# CD58 immunoprecipitation versus IgG control from human A375 melanoma cells

A375 is a widely used BRAF-mutant human melanoma cell line. CD58 (LFA-3), the ligand on cancer cells for the co-stimulatory receptor CD2 on T cells, was immunoprecipitated from digitonin lysates of these cells, which keep membrane protein complexes intact, and compared with control pull-downs using non-specific IgG. CMTM6 is a membrane protein known to stabilise PD-L1 and is examined here as a possible CD58 partner.

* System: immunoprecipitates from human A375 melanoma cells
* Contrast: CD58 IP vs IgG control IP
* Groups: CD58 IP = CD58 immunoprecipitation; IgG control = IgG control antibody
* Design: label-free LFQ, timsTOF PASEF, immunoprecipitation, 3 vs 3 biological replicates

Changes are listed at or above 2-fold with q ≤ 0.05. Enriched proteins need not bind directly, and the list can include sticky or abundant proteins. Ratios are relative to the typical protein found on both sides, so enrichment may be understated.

Of 59 proteins tested, 4 were enriched.

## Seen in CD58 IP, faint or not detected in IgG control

| Gene name | Protein | Replicates detected |
| --- | --- | --- |
| CD58 | Lymphocyte function-associated antigen 3 | 3/3 |
| MAD1L1 | Mitotic spindle assembly checkpoint protein MAD1 | 3/3 |
| CMTM6 | CKLF-like MARVEL transmembrane domain-containing protein 6 | 3/3 |
| MAD2L1 | Mitotic spindle assembly checkpoint protein MAD2A | 3/3 |

Besides the bait, CMTM6 was detected only in the CD58 pull-downs, supporting a CD58–CMTM6 complex. The mitotic checkpoint proteins MAD1L1 and MAD2L1 also co-purified with CD58. These are unexpected partners for a surface protein and may reflect an indirect or antibody-related association.